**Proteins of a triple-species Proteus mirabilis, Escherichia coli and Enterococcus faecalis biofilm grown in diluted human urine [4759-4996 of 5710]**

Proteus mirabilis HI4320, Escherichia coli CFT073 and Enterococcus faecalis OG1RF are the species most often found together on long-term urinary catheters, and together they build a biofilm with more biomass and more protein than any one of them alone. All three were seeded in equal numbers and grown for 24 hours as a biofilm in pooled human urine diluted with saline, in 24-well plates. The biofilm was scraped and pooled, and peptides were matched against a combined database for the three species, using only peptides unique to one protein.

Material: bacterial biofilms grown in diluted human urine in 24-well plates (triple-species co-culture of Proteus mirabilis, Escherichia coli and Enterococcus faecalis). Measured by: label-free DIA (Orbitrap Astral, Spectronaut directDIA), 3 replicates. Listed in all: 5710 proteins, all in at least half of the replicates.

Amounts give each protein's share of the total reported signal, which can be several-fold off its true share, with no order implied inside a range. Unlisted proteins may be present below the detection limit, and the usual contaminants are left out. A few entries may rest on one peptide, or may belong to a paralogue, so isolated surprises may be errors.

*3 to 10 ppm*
Probable 4-amino-4-deoxy-L-arabinose-phosphoundecaprenol flippase subunit ArnF (arnF) from Proteus mirabilis; HTH-type transcriptional regulator BetI (betI) from Proteus mirabilis; Transcriptional regulatory protein DcuR (dcuR) from Escherichia coli; tRNA-dihydrouridine(16) synthase (dusC) from Escherichia coli; Probable iron export permease protein FetB (fetB) from Escherichia coli; Glutathione-regulated potassium-efflux system protein KefC (kefC) from Escherichia coli; Probable malate:quinone oxidoreductase (mqo) from Escherichia coli; Protein-methionine-sulfoxide reductase heme-binding subunit MsrQ (msrQ) from Escherichia coli.
Putative minor fimbrial subunit PmfF (pmfF) from Proteus mirabilis; Antitoxin PrlF (prlF) from Escherichia coli; Dihydroorotate dehydrogenase B (NAD(+)), electron transfer subunit (pyrK) from Enterococcus faecalis; 23S rRNA (uracil(1939)-C(5))-methyltransferase RlmD (rlmD) from Proteus mirabilis; Probable dual-specificity RNA methyltransferase RlmN (rlmN) from Enterococcus faecalis; Ribosomal large subunit pseudouridine synthase C (rluC) from Escherichia coli; Ribosomal large subunit pseudouridine synthase E (rluE) from Escherichia coli; DNA replication terminus site-binding protein (tus) from Escherichia coli.
23S rRNA (guanine(745)-N(1))-methyltransferase (WP_000010139.1); biotin sulfoxide reductase (WP_000013964.1); N-acetylmuramoyl-L-alanine amidase AmiC (WP_000016907.1); chorismate lyase (WP_000019227.1); glucose-specific PTS transporter subunit IIBC (WP_000037973.1); phosphoadenosine phosphosulfate reductase (WP_000039862.1); DUF2500 domain-containing protein (WP_000042886.1); DNA mismatch repair endonuclease MutH (WP_000082183.1).
WP_000098826.1; cyclopropane fatty acyl phospholipid synthase (WP_000098896.1); OmpH family outer membrane protein (WP_000100043.1); tRNA cyclic N6-threonylcarbamoyladenosine(37) synthase TcdA (WP_000117711.1); selenium metabolism membrane protein YedE/FdhT (WP_000118896.1); YcjF family protein (WP_000138728.1); hydrogenase 2 small subunit (WP_000145410.1); aspartate carbamoyltransferase regulatory subunit (WP_000148581.1).
ankyrin repeat domain-containing protein (WP_000153091.1); hypothetical protein (WP_000156431.1); TetR family copper-responsive transcriptional repressor ComR (WP_000179805.1); N-hydroxyarylamine O-acetyltransferase (WP_000187876.1); phosphatidylglycerophosphatase C (WP_000190646.1); ParA family protein (WP_000196965.1); MAPEG family protein (WP_000252980.1); LPS biosynthesis-modulating metalloenzyme YejM (WP_000256203.1).
DedA family general envelope maintenance protein YghB (WP_000268419.1); lipoyl(octanoyl) transferase LipB (WP_000284027.1); universal stress protein UspD (WP_000323555.1); 6-phospho-3-hexuloisomerase (WP_000339041.1); potassium/proton antiporter (WP_000340206.1); PTS ascorbate transporter subunit IIC (WP_000345349.1); crotonobetainyl-CoA dehydrogenase (WP_000347117.1); formate/nitrite transporter family protein (WP_000368121.1).
WP_000377448.1; WP_000388087.1; CNNM family cation transport protein YoaE (WP_000394983.1); transcriptional regulator ExuR (WP_000406487.1); DNA-3-methyladenine glycosylase I (WP_000438947.1); glutamine ABC transporter ATP-binding protein GlnQ (WP_000569080.1); DEAD/DEAH box helicase (WP_000578103.1); ABC transporter ATP-binding protein (WP_000590253.1).
MurR/RpiR family transcriptional regulator (WP_000614960.1); universal stress protein UspB (WP_000626187.1); ammonium transporter AmtB (WP_000685055.1); D-mannonate dehydratase ManD (WP_000691039.1); YnbE family lipoprotein (WP_000698145.1); galactonate dehydratase (WP_000705012.1); acid resistance putative oxidoreductase YdeP (WP_000726723.1); endonuclease SmrB (WP_000730806.1).
antitermination protein (WP_000762890.1); WP_000820423.1; DUF1471 family protein YbiJ (WP_000849301.1); macrodomain Ter protein MatP (WP_000877153.1); DUF1428 domain-containing protein (WP_000878140.1); helix-turn-helix transcriptional regulator (WP_000879821.1); thiamine ABC transporter substrate binding subunit (WP_000913263.1); outer membrane permeability protein SanA (WP_000920064.1).
EF-P beta-lysylation protein EpmB (WP_000940551.1); methylated-DNA--[protein]-cysteine S-methyltransferase (WP_000945018.1); ferric-rhodotorulic acid/ferric-coprogen receptor FhuE (WP_000953416.1); DUF1828 domain-containing protein (WP_000968518.1); oligopeptide ABC transporter permease OppC (WP_000979659.1); cytochrome c-type biogenesis heme lyase CcmF (WP_000982445.1); WP_000983017.1; cellulose biosynthesis protein BcsF (WP_000988308.1).
HAMP domain-containing sensor histidine kinase (WP_000995840.1); cystine/sulfocysteine:cation symporter (WP_001010714.1); xanthine dehydrogenase iron sulfur-binding subunit XdhC (WP_001016597.1); selenium-dependent molybdenum cofactor biosynthesis protein YqeB (WP_001020385.1); aspartate:alanine antiporter (WP_001024876.1); phosphoribosylglycinamide formyltransferase (WP_001028626.1); hypothetical protein (WP_001032044.1); penicillin-insensitive murein endopeptidase (WP_001043802.1).
antitermination protein (WP_001047084.1); lipopolysaccharide N-acetylmannosaminouronosyltransferase (WP_001064038.1); hydrogenase 2 operon protein HybA (WP_001081868.1); ribosomal protein S18-alanine N-acetyltransferase (WP_001092461.1); galactose/proton symporter (WP_001112301.1); endonuclease VIII (WP_001114006.1); substrate-binding domain-containing protein (WP_001124926.1); peptide ABC transporter ATP-binding protein SapD (WP_001128858.1).
NAD-dependent dihydropyrimidine dehydrogenase subunit PreT (WP_001136315.1); SDR family oxidoreductase (WP_001136536.1); peptidylprolyl isomerase PpiC (WP_001140251.1); DNA-cytosine methyltransferase (WP_001157268.1); anthranilate synthase component I (WP_001194609.1); recombination mediator RecR (WP_001195025.1); cytochrome c-type biogenesis thiol:disulfide oxidoreductase CcmH (WP_001211554.1); SmdA family multidrug ABC transporter permease/ATP-binding protein (WP_001235634.1).
TonB-dependent siderophore receptor (WP_001240663.1); RNase E specificity factor CsrD (WP_001241477.1); small heat shock chaperone IbpB (WP_001243431.1); lipoprotein-releasing ABC transporter permease subunit LolE (WP_001251365.1); N-acetylmuramoyl-L-alanine amidase AmiD (WP_001255186.1); YoeB-YefM toxin-antitoxin system antitoxin YefM (WP_001259255.1); tRNA pseudouridine(38-40) synthase TruA (WP_001283590.1); DUF1145 family protein (WP_001295207.1).
DUF1198 domain-containing protein (WP_001295241.1); membrane-bound lytic murein transglycosylase EmtA (WP_001295994.1); primosomal replication protein N (WP_001296681.1); colibactin polyketide synthase ClbC (WP_001297908.1); colibactin biosynthesis amidase ClbL (WP_001297937.1); GNAT family N-acetyltransferase (WP_001298035.1); CDP-diacylglycerol diphosphatase (WP_001298413.1); oxygen-dependent coproporphyrinogen oxidase (WP_001298446.1).
5-amino-6-(5-phospho-D-ribitylamino)uracil phosphatase (WP_001298572.1); sensor domain-containing phosphodiesterase (WP_001298577.1); LexA family transcriptional regulator (WP_001302016.1); thiosulfate sulfurtransferase YnjE (WP_001304310.1); two-component system sensor histidine kinase KdpD (WP_001304798.1); 5-(carboxyamino)imidazole ribonucleotide mutase (WP_001304818.1); glyoxylate carboligase (WP_001304821.1); LysR family transcriptional regulator (WP_001304867.1).
GMP/IMP nucleotidase (WP_001304924.1); exodeoxyribonuclease V subunit beta (WP_001305291.1); DNA-binding transcriptional regulator SgrR (WP_001314420.1); KpsF/GutQ family sugar-phosphate isomerase (WP_001327875.1); basic amino acid/polyamine antiporter (WP_001331567.1); response regulator transcription factor HprR (WP_001347103.1); phosphoadenosine phosphosulfate reductase (WP_001362826.1); YchJ family protein (WP_001362934.1).
propanediol utilization system propionate kinase GrpG (WP_001362987.1); formate-dependent uric acid utilization protein YgfT (WP_001363023.1); RecQ family ATP-dependent DNA helicase (WP_001443176.1); PTS sugar transporter subunit IIA (WP_001443177.1); S/F1C fimbrial usher SfaF/FocD (WP_001443207.1); hypothetical protein (WP_002354773.1); RsiV family protein (WP_002354846.1); DUF4809 family protein (WP_002358638.1).
PTS sugar transporter subunit IIC (WP_002358780.1); GRP family sugar transporter (WP_002361372.1); HAMP domain-containing sensor histidine kinase (WP_002365141.1); GNAT family N-acetyltransferase (WP_002367642.1); GNAT family N-acetyltransferase (WP_002378368.1); 5-(carboxyamino)imidazole ribonucleotide mutase (WP_002378405.1); amidohydrolase/deacetylase family metallohydrolase (WP_002381282.1); 1-propanol dehydrogenase PduQ (WP_002382342.1).
WP_002388359.1; WP_002407785.1; cob(I)yrinic acid a,c-diamide adenosyltransferase (WP_002408470.1); WP_002413567.1; WP_002413721.1; WP_002413831.1; WP_002413865.1; WP_002413931.1.
WP_002414143.1; MarC family NAAT transporter (WP_004242597.1); murein biosynthesis integral membrane protein MurJ (WP_004242702.1); putrescine export ABC transporter permease SapC (WP_004243108.1); ABC transporter ATP-binding protein (WP_004243243.1); thymidine kinase (WP_004243248.1); protein-glutamate O-methyltransferase CheR (WP_004243555.1); L-lactate permease (WP_004243961.1).
SIS domain-containing protein (WP_004244212.1); fimbrial protein (WP_004244322.1); fimbrial protein (WP_004244323.1); type VI secretion system-associated protein VasI (WP_004244612.1); membrane integrity-associated transporter subunit PqiA (WP_004244675.1); sulfurtransferase TusE (WP_004244693.1); ParB N-terminal domain-containing protein (WP_004244957.1); YacC family pilotin-like protein (WP_004245041.1).
sulfurtransferase-like selenium metabolism protein YedF (WP_004245173.1); sodium/pantothenate symporter (WP_004245338.1); tRNA dihydrouridine synthase DusB (WP_004245341.1); hypothetical protein (WP_004245612.1); DUF1435 family protein (WP_004245657.1); helix-turn-helix domain-containing protein (WP_004245842.1); glutaredoxin-like protein NrdH (WP_004246071.1); NCS2 family permease (WP_004246136.1).
ABC transporter permease (WP_004246220.1); ATP-dependent DNA helicase RecQ (WP_004246318.1); Ail/Lom family outer membrane beta-barrel protein (WP_004246725.1); GNAT family N-acetyltransferase (WP_004246767.1); tRNA (guanosine(18)-2'-O)-methyltransferase TrmH (WP_004246818.1); nucleoside triphosphate pyrophosphatase (WP_004247078.1); 23S rRNA pseudouridine(2457) synthase RluE (WP_004247119.1); multidrug efflux MFS transporter permease subunit EmrB (WP_004247419.1).
tRNA dihydrouridine(16) synthase DusC (WP_004247575.1); DUF1315 family protein (WP_004248238.1); flagellar biosynthesis anti-sigma factor FlgM (WP_004248342.1); helix-turn-helix transcriptional regulator (WP_004248400.1); enhanced serine sensitivity protein SseB C-terminal domain-containing protein (WP_004248435.1); YecH family metal-binding protein (WP_004248513.1); EamA family transporter RarD (WP_004248658.1); N-acetylmuramic acid 6-phosphate etherase (WP_004249544.1).
fimbrial protein (WP_004250113.1); reverse transcriptase domain-containing protein (WP_004250214.1); tRNA pseudouridine(65) synthase TruC (WP_004250244.1); molybdate ABC transporter substrate-binding protein (WP_004250908.1); DUF3440 domain-containing protein (WP_004251487.1); tRNA glutamyl-Q(34) synthetase GluQRS (WP_011076177.1); WP_012367454.1; SmdB family multidrug efflux ABC transporter permease/ATP-binding protein (WP_012367482.1).
glutaminase B (WP_012367555.1); major capsid protein (WP_012367631.1); WP_012367718.1; WP_012367960.1; WP_012367965.1; siroheme synthase CysG (WP_012368008.1); flagellar basal-body MS-ring/collar protein FliF (WP_012368055.1); methyl-accepting chemotaxis protein (WP_012368063.1).
tryptophan--tRNA ligase (WP_012368094.1); WP_012368130.1; hypothetical protein (WP_012368154.1); XRE family transcriptional regulator (WP_012368202.1); WP_012368264.1; ParM/StbA family protein (WP_012368402.1); WP_012368408.1; redox-sensitive transcriptional activator SoxR (WP_012368480.1).
fimbria/pilus outer membrane usher protein (WP_012368487.1); PTS N,N'-diacetylchitobiose transporter subunit IIC (WP_012368566.1); glycosyltransferase family 9 protein (WP_012368652.1); integrase arm-type DNA-binding domain-containing protein (WP_012368747.1); WP_012368854.1; lytic transglycosylase domain-containing protein (WP_012368866.1); LysR family transcriptional regulator (WP_016265956.1); WP_041707077.1.
WP_153276134.1; iron ABC transporter permease (WP_223232014.1); DUF550 domain-containing protein (WP_229023555.1); WP_232504898.1; Mannosyl-3-phosphoglycerate phosphatase (yedP) from Escherichia coli; Transcriptional regulatory protein YpdB (ypdB) from Escherichia coli.